# CTHT_0070190 – 1-acyl-sn-glycerol-3-phosphate acyltransferase, Chaetomium thermophilum

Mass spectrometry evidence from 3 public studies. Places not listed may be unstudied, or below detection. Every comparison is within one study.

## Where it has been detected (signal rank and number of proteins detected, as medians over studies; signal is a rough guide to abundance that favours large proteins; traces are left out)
  cultured cells: no. 960 of 5000 (1 study)
  mycelium: no. 1600 of 3700 (1 study)

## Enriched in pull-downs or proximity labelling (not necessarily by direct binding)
  SND3-TwinStrep/CCDC47-FLAG pull-down vs wild-type control pull-down, in anti-FLAG pull-downs from Chaetomium thermophilum membranes: 4.2x (n=4)